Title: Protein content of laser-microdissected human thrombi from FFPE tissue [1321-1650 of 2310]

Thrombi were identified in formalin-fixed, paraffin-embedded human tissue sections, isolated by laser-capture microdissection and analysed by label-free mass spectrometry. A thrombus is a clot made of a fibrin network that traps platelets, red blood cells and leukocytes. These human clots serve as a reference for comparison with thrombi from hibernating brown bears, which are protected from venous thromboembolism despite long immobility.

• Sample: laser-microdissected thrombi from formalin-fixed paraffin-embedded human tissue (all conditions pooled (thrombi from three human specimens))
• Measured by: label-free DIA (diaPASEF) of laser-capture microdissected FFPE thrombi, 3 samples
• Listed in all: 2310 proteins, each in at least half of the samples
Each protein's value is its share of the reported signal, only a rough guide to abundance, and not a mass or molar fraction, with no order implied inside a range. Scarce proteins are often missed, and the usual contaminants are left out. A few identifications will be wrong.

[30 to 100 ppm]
symbol,description
A0A5C2GAN5,IGH c363_heavy__IGHV1-69_IGHD6-19_IGHJ6
A0A5C2GEM0,IG c266_heavy_IGHV3-33_IGHD6-19_IGHJ4
A0A5C2GG92,IGH + IGL c191_light_IGKV3D-15_IGKJ2
A0A5C2GJL6,IG c432_light_IGKV3-20_IGKJ1
A0A5C2GPB7,IG c534_heavy_IGHV3-53_IGHD3-3_IGHJ4
A2ML1,Alpha-2-macroglobulin-like protein 1
ABCD3,ATP-binding cassette sub-family D member 3
ABI1,Abl interactor 1
ACADS,"Short-chain specific acyl-CoA dehydrogenase, mitochondrial"
ACOT2/ACOT1,"Acyl-coenzyme A thioesterase 2, mitochondrial"
ACP2,Lysosomal acid phosphatase
ACSL5,Long-chain-fatty-acid--CoA ligase 5
ACY1,Aminoacylase-1
ADAM10,Disintegrin and metalloproteinase domain-containing protein 10
AGL,Glycogen debranching enzyme
AGRN,Agrin
AHSA1,Activator of 90 kDa heat shock protein ATPase homolog 1
AIDA,"Axin interactor, dorsalization-associated protein"
AIFM1,"Apoptosis-inducing factor 1, mitochondrial"
AIP,AH receptor-interacting protein
AKR1C2,Aldo-keto reductase family 1 member C2
ALDH1L1,Cytosolic 10-formyltetrahydrofolate dehydrogenase
ALDH5A1,"Succinate-semialdehyde dehydrogenase, mitochondrial"
ALDH6A1,"Methylmalonate-semialdehyde/malonate-semialdehyde dehydrogenase [acylating], mitochondrial"
ALOX5,Polyunsaturated fatty acid 5-lipoxygenase
AP2B1,AP-2 complex subunit beta
APOC2,Apolipoprotein C-II
ARHGAP25,Rho GTPase-activating protein 25
ARHGAP45,Rho GTPase-activating protein 45
ARHGEF1,Rho guanine nucleotide exchange factor 1
ATL3,Atlastin-3
ATP6V1D,V-type proton ATPase subunit D
ATP6V1E1,V-type proton ATPase subunit E 1
ATP6V1H,V-type proton ATPase subunit H
BAG6,Large proline-rich protein BAG6
BCAM,Basal cell adhesion molecule
BZW1,eIF5-mimic protein 2
C8B,Complement component C8 beta chain
CAPN7,Calpain-7
CBX3,Chromobox protein homolog 3
CD163,Scavenger receptor cysteine-rich type 1 protein M130
CFHR2,Complement factor H-related protein 2
CFL2,Cofilin-2
CFP,Properdin
CHCHD3,MICOS complex subunit MIC19
CHP1,Calcineurin B homologous protein 1
CISD1,CDGSH iron-sulfur domain-containing protein 1
CKM,Creatine kinase M-type
CLEC3B,Tetranectin
CLIC5,Chloride intracellular channel protein 5
CNP,"2',3'-cyclic-nucleotide 3'-phosphodiesterase"
COASY,Bifunctional coenzyme A synthase
COL14A1,Collagen alpha-1(XIV) chain
COMT,Catechol O-methyltransferase
COPB1,Coatomer subunit beta
COPS4,COP9 signalosome complex subunit 4
CORO7,Coronin-7
CPN1,Carboxypeptidase N catalytic chain
CPN2,Carboxypeptidase N subunit 2
CPNE1,Copine-1
CPT2,"Carnitine O-palmitoyltransferase 2, mitochondrial"
CR1,Complement receptor type 1
CRK,Adapter molecule crk
CSNK1A1,Casein kinase I isoform alpha
CTNNA1,Catenin alpha-1
CTNND1,Catenin delta-1
CTSS,Cathepsin S
CTTN,Src substrate cortactin
CUL3,Cullin-3
CYCS,Cytochrome c
DBN1,Drebrin
DDB1,DNA damage-binding protein 1
DDX5,Probable ATP-dependent RNA helicase DDX5
DERA,Deoxyribose-phosphate aldolase
DHRS4,Dehydrogenase/reductase SDR family member 4
DNAJA2,DnaJ homolog subfamily A member 2
DNAJA4,DnaJ homolog subfamily A member 4
DNAJB1,DnaJ homolog subfamily B member 1
DNAJB11,DnaJ homolog subfamily B member 11
DNAJB2,DnaJ homolog subfamily B member 2
DNPEP,Aspartyl aminopeptidase
DOK3,Docking protein 3
DPP7,Dipeptidyl peptidase 2
DUSP23,Dual specificity protein phosphatase 23
EDARADD,Alternative protein EDARADD
EHD4,EH domain-containing protein 4
EIF1AY/EIF1AX,"Eukaryotic translation initiation factor 1A, Y-chromosomal"
EIF3CL/EIF3C,Eukaryotic translation initiation factor 3 subunit C-like protein
EIF3H,Eukaryotic translation initiation factor 3 subunit H
EIF3J,Eukaryotic translation initiation factor 3 subunit J
EIF3L,Eukaryotic translation initiation factor 3 subunit L
EIF4A3,Eukaryotic initiation factor 4A-III
EIF5,Eukaryotic translation initiation factor 5
ELAVL1,ELAV-like protein 1
ELOB,Elongin-B
ELOC,Elongin-C
EMD,Emerin
EML2,Echinoderm microtubule-associated protein-like 2
EPHX2,Bifunctional epoxide hydrolase 2
ERGIC1,Endoplasmic reticulum-Golgi intermediate compartment protein 1
ERLIN2,Erlin-2
EVPL,Envoplakin
F13B,Coagulation factor XIII B chain
FAM162A,Protein FAM162A
FARSB,Phenylalanine--tRNA ligase beta subunit
FBLN5,Fibulin-5
FCGR3B/FCGR3A,Low affinity immunoglobulin gamma Fc region receptor III-B
FDPS,Farnesyl pyrophosphate synthase
FGL1,Fibrinogen-like protein 1
FHOD1,FH1/FH2 domain-containing protein 1
FKBP3,Peptidyl-prolyl cis-trans isomerase FKBP3
FKBP4,Peptidyl-prolyl cis-trans isomerase FKBP4
FLNC,Filamin-C
FUBP3,Far upstream element-binding protein 3
GAPVD1,GTPase-activating protein and VPS9 domain-containing protein 1
GGH,Gamma-glutamyl hydrolase
GLIPR2,Golgi-associated plant pathogenesis-related protein 1
GLS,"Glutaminase kidney isoform, mitochondrial"
GMDS,"GDP-mannose 4,6 dehydratase"
GMFB,Glia maturation factor beta
GMPPB,Mannose-1-phosphate guanylyltransferase catalytic subunit beta
GNB4,Guanine nucleotide-binding protein subunit beta-4
GNS,N-acetylglucosamine-6-sulfatase
GP5,Platelet glycoprotein V
GPX4,Phospholipid hydroperoxide glutathione peroxidase GPX4
GRN,Progranulin
GSTM3,Glutathione S-transferase Mu 3
GTPBP1,GTP-binding protein 1
GUSB,Beta-glucuronidase
GYS1,"Glycogen [starch] synthase, muscle"
H6PD,GDH/6PGL endoplasmic bifunctional protein
HABP2,Factor VII-activating protease
HARS1,"Histidine--tRNA ligase, cytoplasmic"
HBZ,Hemoglobin subunit zeta
HCK,Tyrosine-protein kinase HCK
HDHD2,Haloacid dehalogenase-like hydrolase domain-containing protein 2
HIBCH,"3-hydroxyisobutyryl-CoA hydrolase, mitochondrial"
HNMT,Histamine N-methyltransferase
HNRNPA0,Heterogeneous nuclear ribonucleoprotein A0
HNRNPAB,Heterogeneous nuclear ribonucleoprotein A/B
HNRNPF,Heterogeneous nuclear ribonucleoprotein F
HNRNPR,Heterogeneous nuclear ribonucleoprotein R
HOPX,Homeodomain-only protein
HPD,4-hydroxyphenylpyruvate dioxygenase
HSDL2,Hydroxysteroid dehydrogenase-like protein 2
HSPH1,Heat shock protein 105 kDa
IARS2,"Isoleucine--tRNA ligase, mitochondrial"
ICAM3,Intercellular adhesion molecule 3
IDE,Insulin-degrading enzyme
IGFBP2,Insulin-like growth factor-binding protein 2
IGHV2-70D,Immunoglobulin heavy variable 2-70D
IGLV3-9,Immunoglobulin lambda variable 3-9
INMT,Indolethylamine N-methyltransferase
IPO5,Importin-5
IQGAP2,Ras GTPase-activating-like protein IQGAP2
ISOC1,Isochorismatase domain-containing protein 1
IST1,IST1 homolog
ITGA3,Integrin alpha-3
JUP,Junction plakoglobin
KHDRBS1,"KH domain-containing, RNA-binding, signal transduction-associated protein 1"
KIF2A,Kinesin-like protein KIF2A
KLKB1,Plasma kallikrein
KPNA4,Importin subunit alpha-3
LAMC1,Laminin subunit gamma-1
LAMTOR1,Ragulator complex protein LAMTOR1
LBP,Lipopolysaccharide-binding protein
LCP2,Lymphocyte cytosolic protein 2
LETM1,Mitochondrial proton/calcium exchanger protein
LGALSL,Galectin-related protein
LONP1,"Lon protease homolog, mitochondrial"
LPP,Lipoma-preferred partner
LRBA,Lipopolysaccharide-responsive and beige-like anchor protein
LRP1,Prolow-density lipoprotein receptor-related protein 1
LRPPRC,"Leucine-rich PPR motif-containing protein, mitochondrial"
LUC7L2,Putative RNA-binding protein Luc7-like 2
LYPLA1,Acyl-protein thioesterase 1
MANF,Mesencephalic astrocyte-derived neurotrophic factor
MAPK14,Mitogen-activated protein kinase 14
MAPK3,Mitogen-activated protein kinase 3
MAT2B,Methionine adenosyltransferase 2 subunit beta
MCCC2,"Methylcrotonoyl-CoA carboxylase beta chain, mitochondrial"
MCEMP1,Mast cell-expressed membrane protein 1
MCU,"Calcium uniporter protein, mitochondrial"
MFAP4,Microfibril-associated glycoprotein 4
MOGS,Mannosyl-oligosaccharide glucosidase
MTA2/MTA1/MTA3,Metastasis-associated protein MTA2
MTARC2,Mitochondrial amidoxime reducing component 2
MYH10,Myosin-10
MYLK,"Myosin light chain kinase, smooth muscle"
NAGK,N-acetyl-D-glucosamine kinase
NCEH1,Neutral cholesterol ester hydrolase 1
NDUFA2,NADH dehydrogenase [ubiquinone] 1 alpha subcomplex subunit 2
NDUFA4,Cytochrome c oxidase subunit NDUFA4
NDUFA7,NADH dehydrogenase [ubiquinone] 1 alpha subcomplex subunit 7
NDUFC2,NADH dehydrogenase [ubiquinone] 1 subunit C2
NDUFS2,"NADH dehydrogenase [ubiquinone] iron-sulfur protein 2, mitochondrial"
NME3,Nucleoside diphosphate kinase 3
NPC2,NPC intracellular cholesterol transporter 2
NPLOC4,Nuclear protein localization protein 4 homolog
NQO2,Ribosyldihydronicotinamide dehydrogenase [quinone]
NT5C,"5'(3')-deoxyribonucleotidase, cytosolic type"
NT5C2,Cytosolic purine 5'-nucleotidase
NUCKS1,Nuclear ubiquitous casein and cyclin-dependent kinase substrate 1
NUDCD2,NudC domain-containing protein 2
NUDT5,ADP-sugar pyrophosphatase
NUMA1,Nuclear mitotic apparatus protein 1
OGN,Mimecan
OSBP,Oxysterol-binding protein 1
OTC,"Ornithine transcarbamylase, mitochondrial"
PADI4,Protein-arginine deiminase type-4
PAK2,Serine/threonine-protein kinase PAK 2
PAPSS1,Bifunctional 3'-phosphoadenosine 5'-phosphosulfate synthase 1
PAXX,Protein PAXX
PCOLCE,Procollagen C-endopeptidase enhancer 1
PCSK1N,ProSAAS
PFKP,"ATP-dependent 6-phosphofructokinase, platelet type"
PGM2L1,"Glucose 1,6-bisphosphate synthase"
PIN1,Peptidyl-prolyl cis-trans isomerase NIMA-interacting 1
PITPNA,Phosphatidylinositol transfer protein alpha isoform
PLPBP,Pyridoxal phosphate homeostasis protein
PPA2,"Inorganic pyrophosphatase 2, mitochondrial"
PPME1,Protein phosphatase methylesterase 1
PPP1R7,Protein phosphatase 1 regulatory subunit 7
PPP3CA,Protein phosphatase 3 catalytic subunit alpha
PPP5C,Serine/threonine-protein phosphatase 5
PRAM1,PML-RARA-regulated adapter molecule 1
PRG2,Bone marrow proteoglycan
PRKAA1,5'-AMP-activated protein kinase catalytic subunit alpha-1
PRKAR2A,cAMP-dependent protein kinase type II-alpha regulatory subunit
PRPF19,Pre-mRNA-processing factor 19
PRPF8,Pre-mRNA-processing-splicing factor 8
PSAT1,Phosphoserine aminotransferase
PSMB10,Proteasome subunit beta type-10
PSMB3,Proteasome subunit beta type-3
PSMC1,26S proteasome regulatory subunit 4
PSMD3,26S proteasome non-ATPase regulatory subunit 3
PSMD8,26S proteasome non-ATPase regulatory subunit 8
PTPN12,Tyrosine-protein phosphatase non-receptor type 12
PXN,Paxillin
QSOX1,Sulfhydryl oxidase 1
RAB2A,Ras-related protein Rab-2A
RAB32,Ras-related protein Rab-32
RAB5A,Ras-related protein Rab-5A
RAB8A,Ras-related protein Rab-8A
RARS1,"Arginine--tRNA ligase, cytoplasmic"
RBM14,RNA-binding protein 14
RBM39,RNA-binding protein 39
RCN1,Reticulocalbin-1
RDX,Radixin
REEP5,Receptor expression-enhancing protein 5
RENBP,N-acylglucosamine 2-epimerase
RER1,Protein RER1
REXO2,"Oligoribonuclease, mitochondrial"
RMDN3,Regulator of microtubule dynamics protein 3
ROCK2,Rho-associated protein kinase 2
RPL13A,Large ribosomal subunit protein uL13
RPL29,Large ribosomal subunit protein eL29
RPL34,Large ribosomal subunit protein eL34
RPS17,Small ribosomal subunit protein eS17
RPS28,Small ribosomal subunit protein eS28
RRBP1,Ribosome-binding protein 1
RTCA,RNA 3'-terminal phosphate cyclase
RTCB,RNA-splicing ligase RtcB homolog
SCARB2,Lysosome membrane protein 2
SCEL,Sciellin
SCRN1,Secernin-1
SEC22B,Vesicle-trafficking protein SEC22b
SEC24C,Protein transport protein Sec24C
SEPTIN11,Septin-11
SEPTIN9,Septin-9
SERBP1,SERPINE1 mRNA-binding protein 1
SERPINB10,Serpin B10
SFXN3,Sideroflexin-3
SHMT2,"Serine hydroxymethyltransferase, mitochondrial"
SLC14A1,Urea transporter 1
SLC25A1,"Tricarboxylate transport protein, mitochondrial"
SLC25A11,Mitochondrial 2-oxoglutarate/malate carrier protein
SLC25A5,ADP/ATP translocase 2
SLC3A2,Amino acid transporter heavy chain SLC3A2
SMAP2,Stromal membrane-associated protein 2
SNRNP200,U5 small nuclear ribonucleoprotein 200 kDa helicase
SNRNP70,U1 small nuclear ribonucleoprotein 70 kDa
SNRPA,U1 small nuclear ribonucleoprotein A
SNRPD1,Small nuclear ribonucleoprotein Sm D1
SNRPD2,Small nuclear ribonucleoprotein Sm D2
SNTB1,Beta-1-syntrophin
SNU13,NHP2-like protein 1
SNX12,Sorting nexin-12
SNX2,Sorting nexin-2
SRP14,Signal recognition particle 14 kDa protein
STAT5B,Signal transducer and activator of transcription 5B
STK24,Serine/threonine-protein kinase 24
STOML2,"Stomatin-like protein 2, mitochondrial"
STT3B,Dolichyl-diphosphooligosaccharide--protein glycosyltransferase subunit STT3B
STX11,Syntaxin-11
SUCLA2,"Succinate--CoA ligase [ADP-forming] subunit beta, mitochondrial"
SUN2,SUN domain-containing protein 2
SYK,Tyrosine-protein kinase SYK
TAF15,TATA-binding protein-associated factor 2N
TARS1,"Threonine--tRNA ligase 1, cytoplasmic"
TBCB,Tubulin-folding cofactor B
TBXAS1,Thromboxane-A synthase
TGFB1,Transforming growth factor beta-1 proprotein
TJP2,Tight junction protein 2
TMEM63A,Mechanosensitive cation channel TMEM63A
TNC,Tenascin
TNPO1,Transportin-1
TOLLIP,Toll-interacting protein
TOP1,DNA topoisomerase 1
TP53I3,Quinone oxidoreductase PIG3
TPD52L2,Tumor protein D54
TWF2,Twinfilin-2
TXNDC12,Thioredoxin domain-containing protein 12
TXNRD1,"Thioredoxin reductase 1, cytoplasmic"
U2AF2,Splicing factor U2AF 65 kDa subunit
UBA6,Ubiquitin-like modifier-activating enzyme 6
UBE2K,Ubiquitin-conjugating enzyme E2 K
UCHL3,Ubiquitin carboxyl-terminal hydrolase isozyme L3
UFL1,E3 UFM1-protein ligase 1
UQCRH,"Cytochrome b-c1 complex subunit 6, mitochondrial"
USP15,Ubiquitin carboxyl-terminal hydrolase 15
USP9X,Ubiquitin carboxyl-terminal hydrolase 9X
VAMP2/VAMP3,Vesicle-associated membrane protein 2
VAMP8,Vesicle-associated membrane protein 8
VARS1,Valine--tRNA ligase
VSIR,V-type immunoglobulin domain-containing suppressor of T-cell activation
XPNPEP1,Xaa-Pro aminopeptidase 1
YARS1,"Tyrosine--tRNA ligase, cytoplasmic"
YBX1,Y-box-binding protein 1
YBX3,Y-box-binding protein 3